Title: Equus caballus AKAP12 A-kinase anchoring protein 12

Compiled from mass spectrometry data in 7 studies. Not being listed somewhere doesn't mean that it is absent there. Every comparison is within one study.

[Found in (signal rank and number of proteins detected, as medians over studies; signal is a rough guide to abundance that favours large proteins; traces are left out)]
myofibroblasts; #52 of 3200 (1 study)
right ventricle; #400 of 4600 (1 study)
deep digital flexor tendon; #390 of 3900 (1 study)
superficial digital flexor tendon; #430 of 4600 (1 study)
common digital extensor tendon; #510 of 3800 (1 study)
endometrium; #430 of 2000 (1 study)
left atrium; #550 of 3100 (3 studies, 490 to 1300)
right atrium; #710 of 3900 (2 studies, 280 to 1100)
seminal plasma; #360 of 550 (1 study)
left ventricle; #1000 of 3600 (2 studies, 490 to 1600)